# Arabidopsis thaliana Syntaxin-52 (SYP52)

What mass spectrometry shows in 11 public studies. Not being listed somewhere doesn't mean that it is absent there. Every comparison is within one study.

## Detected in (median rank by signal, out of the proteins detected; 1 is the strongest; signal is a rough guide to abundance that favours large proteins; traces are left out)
whole plant — #2700 of 10000 (1 study)
root — #2800 of 7600 (3 studies, 1300 to 4200)
seed — #4600 of 7800 (1 study)

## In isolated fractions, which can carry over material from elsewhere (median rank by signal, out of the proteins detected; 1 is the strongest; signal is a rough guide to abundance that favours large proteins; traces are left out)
root, plasma membrane — #1400 of 4800 (1 study)

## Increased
seeds of Arabidopsis thaliana accession Cvi-0 vs seeds of Arabidopsis thaliana accession Col-0 | Cvi-0 vs Col-0, imbibed seeds, monosomal fraction | 2.4-fold (n=3)
seeds of Arabidopsis thaliana accession Cvi-0 vs seeds of Arabidopsis thaliana accession Col-0 | Cvi-0 vs Col-0, imbibed seeds, polysomal fraction | 3-fold (n=3)

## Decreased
roots of 11-day-old Arabidopsis thaliana seedlings | 10 mM KNO3 vs 1 mM KNO3, in Col-0 wild type | 1.6-fold (n=4)
roots of 11-day-old Arabidopsis thaliana seedlings | 10 mM KNO3 vs 1 mM KNO3, in anac mutant | 1.9-fold (n=3)
whole seedlings of Arabidopsis thaliana Col-0 grown 3 days in the dark | 72 h white light vs 0 h (etiolated) | 5.6-fold (n=3)
seedlings of Arabidopsis thaliana Col-0 | 150 mM NaCl for 2 days vs untreated, in Col-0 | 1.7-fold (n=3)

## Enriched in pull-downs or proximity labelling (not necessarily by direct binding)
streptavidin pull-downs from roots of Arabidopsis thaliana seedlings fed biotin | CASP1-TurboID vs plasma membrane TurboID (SYP122) | quantified only in CASP1-TurboID (n=3)
click-enriched newly synthesized proteins from Arabidopsis thaliana seedlings | AHA-labelled click enrichment vs no-AHA control | 2.3-fold (n=4)